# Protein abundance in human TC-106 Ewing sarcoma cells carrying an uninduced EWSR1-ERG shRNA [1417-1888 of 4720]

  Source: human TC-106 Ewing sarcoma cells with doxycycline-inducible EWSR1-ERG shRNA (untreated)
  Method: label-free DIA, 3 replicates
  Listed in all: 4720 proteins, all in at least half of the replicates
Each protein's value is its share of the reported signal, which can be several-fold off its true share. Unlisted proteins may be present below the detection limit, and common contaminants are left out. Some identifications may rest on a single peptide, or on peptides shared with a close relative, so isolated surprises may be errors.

  SRI; 89 ppm
  CHMP5; 89 ppm
  DAP3; 88 ppm
  CMBL; 88 ppm
  SSBP1; 88 ppm
  PTPA; 88 ppm
  FN3KRP; 88 ppm
  PTPN11; 88 ppm
  TMX3; 88 ppm
  ITPA; 88 ppm
  NUP160; 88 ppm
  DCAF1; 88 ppm
  MAP1S; 87 ppm
  PYGB; 87 ppm
  SMARCA4; 87 ppm
  NOC2L; 87 ppm
  FKBP8; 87 ppm
  RPS28; 87 ppm
  SIN3A; 87 ppm
  VPS26A; 87 ppm
  THNSL1; 87 ppm
  ANKRA2; 87 ppm
  NDUFB11; 86 ppm
  COIL; 86 ppm
  CARS1; 86 ppm
  EIF2B3; 86 ppm
  SPARC; 86 ppm
  ZNF326; 86 ppm
  KIAA1217; 86 ppm
  PCDHGC4; 86 ppm
  SGTA; 86 ppm
  CLTA; 85 ppm
  COPZ1; 85 ppm
  NDUFA4; 85 ppm
  LAMC1; 85 ppm
  ALG9; 85 ppm
  GRIPAP1; 85 ppm
  BRCC3; 85 ppm
  PPCS; 85 ppm
  ANK3; 85 ppm
  RFC4; 85 ppm
  NOP14; 85 ppm
  PLRG1; 85 ppm
  ITM2A; 85 ppm
  OXSR1; 85 ppm
  COX6C; 84 ppm
  GNL1; 84 ppm
  ANKLE2; 84 ppm
  KLC1; 84 ppm
  ARF5; 84 ppm
  WDR82; 84 ppm
  MFGE8; 84 ppm
  TBC1D15; 84 ppm
  PFN2; 84 ppm
  DDX54; 84 ppm
  LYRM7; 83 ppm
  MYH14; 83 ppm
  TES; 83 ppm
  RAP1GDS1; 83 ppm
  HGS; 83 ppm
  PDCD10; 83 ppm
  ZFR; 83 ppm
  USP10; 83 ppm
  ATAD2; 83 ppm
  FARP2; 83 ppm
  CSTF1; 83 ppm
  PABPN1; 82 ppm
  PRPF31; 82 ppm
  TMEM33; 82 ppm
  CBR4; 82 ppm
  PDXK; 82 ppm
  GNL2; 82 ppm
  PTPN23; 82 ppm
  BMS1; 82 ppm
  NUP43; 81 ppm
  UBE2V2; 81 ppm
  BAX; 81 ppm
  ECPAS; 81 ppm
  RMDN3; 81 ppm
  PEPD; 81 ppm
  MRE11; 81 ppm
  MRM1; 81 ppm
  RALGAPB; 81 ppm
  ATP5MK; 81 ppm
  SKIC3; 80 ppm
  JUP; 80 ppm
  CD81; 80 ppm
  GID4; 80 ppm
  KIF2A; 80 ppm
  PSMB6; 80 ppm
  KPNA1; 80 ppm
  LZTFL1; 80 ppm
  PLS3; 80 ppm
  ARPC1A; 80 ppm
  RANBP3; 80 ppm
  PQBP1; 79 ppm
  SEC61B; 79 ppm
  PPP6R1; 79 ppm
  BYSL; 79 ppm
  RPA2; 79 ppm
  WDHD1; 79 ppm
  ATP6V1C1; 79 ppm
  COLGALT1; 79 ppm
  HMGA1; 79 ppm
  DIS3; 79 ppm
  PCBD2; 79 ppm
  GALNT7; 78 ppm
  NDUFV1; 78 ppm
  RPL7L1; 78 ppm
  PLEKHG3; 78 ppm
  UTP11; 78 ppm
  SMARCB1; 78 ppm
  MYL6; 78 ppm
  DNAAF5; 78 ppm
  TCAF1; 78 ppm
  ABCF2; 78 ppm
  ERLIN2; 78 ppm
  HECTD1; 78 ppm
  RBM26; 78 ppm
  TSR1; 78 ppm
  SEC23IP; 78 ppm
  NUP98; 78 ppm
  TRMT10C; 78 ppm
  CLNS1A; 78 ppm
  NUDT1; 78 ppm
  OPA1; 77 ppm
  VPS29; 77 ppm
  PAFAH1B1; 77 ppm
  EIF2S3; 77 ppm
  SF3A2; 77 ppm
  GIT2; 77 ppm
  VPS4B; 77 ppm
  SDCBP; 77 ppm
  PPAT; 77 ppm
  VAV2; 77 ppm
  PIN1; 77 ppm
  SLC25A6; 77 ppm
  SRSF5; 77 ppm
  ANAPC7; 76 ppm
  GTF2H1; 76 ppm
  SAR1B; 76 ppm
  VRK2; 76 ppm
  DENR; 76 ppm
  STRBP; 76 ppm
  LGALS9; 76 ppm
  JPT2; 76 ppm
  TK1; 76 ppm
  SRRM1; 76 ppm
  ALDH16A1; 76 ppm
  FBLL1; 76 ppm
  BAZ2A; 76 ppm
  NFASC; 76 ppm
  SLC11A2; 76 ppm
  ARF6; 76 ppm
  OSBP; 76 ppm
  NCLN; 76 ppm
  POLDIP3; 75 ppm
  LAMB1; 75 ppm
  DPP9; 75 ppm
  RRP1; 75 ppm
  SLC6A9; 75 ppm
  XPNPEP1; 75 ppm
  TACO1; 75 ppm
  HSD17B12; 75 ppm
  HDGFL2; 75 ppm
  TMOD3; 74 ppm
  HMCN1; 74 ppm
  CDK2; 74 ppm
  SNRPB2; 74 ppm
  PGAM5; 74 ppm
  LUC7L; 74 ppm
  PTRH2; 74 ppm
  ALCAM; 74 ppm
  POLR1A; 74 ppm
  NUP153; 74 ppm
  UBE2C; 74 ppm
  SKIC2; 74 ppm
  MRPS34; 74 ppm
  SPTLC1; 74 ppm
  MCCC2; 74 ppm
  CSNK2A2; 74 ppm
  ANKHD1; 74 ppm
  CNP; 73 ppm
  TMX2; 73 ppm
  AKR1C3; 73 ppm
  EHHADH; 73 ppm
  FERMT2; 73 ppm
  RBM22; 73 ppm
  VIRMA; 73 ppm
  ATP2B4; 73 ppm
  CCDC6; 72 ppm
  PWP2; 72 ppm
  AARSD1; 72 ppm
  NOSIP; 72 ppm
  MESD; 72 ppm
  ANXA11; 72 ppm
  RTF1; 72 ppm
  ABCB11; 72 ppm
  SART1; 71 ppm
  PLXNB2; 71 ppm
  PPRC1; 71 ppm
  ELP2; 71 ppm
  TCEA1; 71 ppm
  EEA1; 71 ppm
  ILK; 71 ppm
  LAMB2; 71 ppm
  METAP1; 71 ppm
  PPP4C; 71 ppm
  GOLIM4; 71 ppm
  AQR; 71 ppm
  NUP214; 71 ppm
  POLA1; 70 ppm
  UBLCP1; 70 ppm
  OAS2; 70 ppm
  SCARB2; 70 ppm
  RFC3; 70 ppm
  FBXO22; 70 ppm
  PPP4R2; 70 ppm
  GAPVD1; 70 ppm
  PPT1; 70 ppm
  MLEC; 70 ppm
  MRPL11; 70 ppm
  ABCD3; 70 ppm
  F9; 70 ppm
  AP2A2; 70 ppm
  SRSF11; 69 ppm
  VAPA; 69 ppm
  FKBP5; 69 ppm
  PLIN1; 69 ppm
  CD63; 69 ppm
  SELENOO; 69 ppm
  HELLS; 69 ppm
  DAD1; 69 ppm
  CTNNBL1; 69 ppm
  PDS5B; 69 ppm
  EDF1; 69 ppm
  USP8; 69 ppm
  NANS; 69 ppm
  UQCRB; 69 ppm
  NTMT1; 69 ppm
  PTGES2; 68 ppm
  ZMPSTE24; 68 ppm
  NIFK; 68 ppm
  IMPDH1; 68 ppm
  THOC3; 68 ppm
  ACAA2; 68 ppm
  FANCI; 68 ppm
  PTK2; 68 ppm
  NUP107; 68 ppm
  GTF2F1; 68 ppm
  AIDA; 68 ppm
  M6PR; 68 ppm
  TWF2; 68 ppm
  CNPY2; 68 ppm
  DMD; 67 ppm
  TOMM20; 67 ppm
  TOMM5; 67 ppm
  RBM28; 67 ppm
  SMARCC2; 67 ppm
  RABL6; 67 ppm
  THUMPD1; 67 ppm
  QDPR; 67 ppm
  YRDC; 67 ppm
  SLIRP; 67 ppm
  RIC8A; 66 ppm
  NUF2; 66 ppm
  DIP2B; 66 ppm
  LYPLA1; 66 ppm
  OCIAD1; 66 ppm
  EXOSC9; 66 ppm
  ACAD9; 66 ppm
  TNC; 66 ppm
  ERAP1; 66 ppm
  POP1; 66 ppm
  RAVER1; 66 ppm
  RRP1B; 66 ppm
  PALLD; 66 ppm
  SNW1; 65 ppm
  PUM3; 65 ppm
  PSMD10; 65 ppm
  SCFD1; 65 ppm
  ARPC5; 65 ppm
  PPP2R5D; 65 ppm
  CYP20A1; 65 ppm
  NAPRT; 65 ppm
  NAE1; 65 ppm
  KMT2A; 65 ppm
  BIRC6; 65 ppm
  NUP58; 64 ppm
  USP47; 64 ppm
  PFDN4; 64 ppm
  GAR1; 64 ppm
  LDHAL6A; 64 ppm
  PC; 64 ppm
  EMILIN1; 64 ppm
  CDK5RAP3; 64 ppm
  DNAJC11; 64 ppm
  SPN; 64 ppm
  MOV10; 64 ppm
  SCD; 64 ppm
  YARS2; 64 ppm
  NIPBL; 64 ppm
  ITPR2; 63 ppm
  INF2; 63 ppm
  SF3B6; 63 ppm
  PCYOX1; 63 ppm
  ELOB; 63 ppm
  CWC27; 63 ppm
  BLTP3B; 63 ppm
  TMED2; 63 ppm
  COPG2; 63 ppm
  SCP2; 63 ppm
  PRRC1; 63 ppm
  MAP2K1; 63 ppm
  HEATR5B; 63 ppm
  RABEP1; 63 ppm
  TBR1; 63 ppm
  POLDIP2; 63 ppm
  AGPS; 63 ppm
  IFT81; 63 ppm
  PRX; 63 ppm
  PRPF4; 63 ppm
  KPNA6; 63 ppm
  MTIF2; 62 ppm
  TIPARP; 62 ppm
  SMS; 62 ppm
  NOL6; 62 ppm
  SDHB; 62 ppm
  PANK4; 62 ppm
  SUMF2; 62 ppm
  MRPL19; 62 ppm
  QTRT1; 62 ppm
  SMARCE1; 62 ppm
  LRP2; 62 ppm
  PLOD3; 62 ppm
  BGN; 62 ppm
  TXNDC12; 62 ppm
  MGAT2; 62 ppm
  GGCT; 62 ppm
  GATD3; 62 ppm
  FNTA; 62 ppm
  NFX1; 62 ppm
  PPP1R9B; 62 ppm
  RRP9; 62 ppm
  LARP4B; 62 ppm
  XPO4; 62 ppm
  NUSAP1; 62 ppm
  IGF2BP3; 61 ppm
  UBE2T; 61 ppm
  KYNU; 61 ppm
  PDAP1; 61 ppm
  RNF40; 61 ppm
  GNPDA1; 61 ppm
  CAPNS1; 61 ppm
  NHP2; 61 ppm
  ITGB6; 61 ppm
  HCCS; 61 ppm
  EXOSC2; 61 ppm
  STX11; 61 ppm
  CPVL; 61 ppm
  ARL3; 61 ppm
  EIF2B5; 61 ppm
  MEPCE; 61 ppm
  TRA2A; 61 ppm
  MMP2; 61 ppm
  HMGN1; 61 ppm
  MRPL37; 61 ppm
  PGM3; 61 ppm
  GRB2; 61 ppm
  ATP6V0A1; 60 ppm
  ABCA3; 60 ppm
  CHD3; 60 ppm
  SEC61A1; 60 ppm
  CEBPZ; 60 ppm
  PNPO; 60 ppm
  DCTPP1; 60 ppm
  EIF2B1; 60 ppm
  ABHD10; 60 ppm
  SEH1L; 60 ppm
  CPNE1; 60 ppm
  SDAD1; 60 ppm
  EFNB1; 60 ppm
  RBM4; 60 ppm
  ERC1; 60 ppm
  MMS19; 60 ppm
  TIPRL; 60 ppm
  SLK; 60 ppm
  WASHC5; 60 ppm
  TBCE; 60 ppm
  COG6; 60 ppm
  HTT; 60 ppm
  ADCK2; 60 ppm
  KIF4A; 59 ppm
  SEC16A; 59 ppm
  HK2; 59 ppm
  EPPK1; 59 ppm
  SEC23A; 59 ppm
  ACO1; 59 ppm
  ZFYVE16; 59 ppm
  RTN3; 59 ppm
  MAVS; 59 ppm
  NDUFB10; 59 ppm
  CSK; 59 ppm
  CPSF7; 59 ppm
  ATAD3A; 59 ppm
  HAS1; 59 ppm
  DHX37; 59 ppm
  NSA2; 59 ppm
  DARS2; 59 ppm
  UROD; 59 ppm
  PPP1CC; 59 ppm
  TMEM70; 59 ppm
  MZT1; 59 ppm
  CAPN2; 58 ppm
  SCAMP2; 58 ppm
  KIF11; 58 ppm
  OR1M1; 58 ppm
  SEC11A; 58 ppm
  TOP2B; 58 ppm
  FTO; 58 ppm
  PODN; 58 ppm
  ALG5; 58 ppm
  SMCHD1; 58 ppm
  CCDC88A; 58 ppm
  MAGI3; 58 ppm
  AIP; 58 ppm
  CNN3; 58 ppm
  RECQL5; 58 ppm
  ASH2L; 58 ppm
  SPCS3; 58 ppm
  PAF1; 58 ppm
  LSM4; 58 ppm
  PSME4; 58 ppm
  ZNF512; 57 ppm
  MRC2; 57 ppm
  CLPP; 57 ppm
  LRATD2; 57 ppm
  CHMP4B; 57 ppm
  MAST4; 57 ppm
  DCTN4; 57 ppm
  HMOX1; 57 ppm
  KIF1B; 57 ppm
  IFI16; 57 ppm
  RFC1; 57 ppm
  AKR7A2; 57 ppm
  PTCD3; 57 ppm
  VTA1; 57 ppm
  UBFD1; 57 ppm
  ME2; 57 ppm
  DNPEP; 57 ppm
  STRN; 57 ppm
  ZNF766; 57 ppm
  NCAPG2; 56 ppm
  CDC73; 56 ppm
  MAP2K6; 56 ppm
  DNTTIP2; 56 ppm
  DLAT; 56 ppm
  LRBA; 56 ppm
  GALK1; 56 ppm
  DDRGK1; 56 ppm
  MAK16; 56 ppm
  PPP3R1; 56 ppm
  EXOSC6; 56 ppm
  GIT1; 56 ppm
  CLPTM1L; 56 ppm
  UTP4; 56 ppm
  LYPLA2; 56 ppm
  RFC5; 56 ppm
  MAP2K2; 56 ppm
  MED4; 56 ppm
  INTS14; 56 ppm
  NDUFAB1; 56 ppm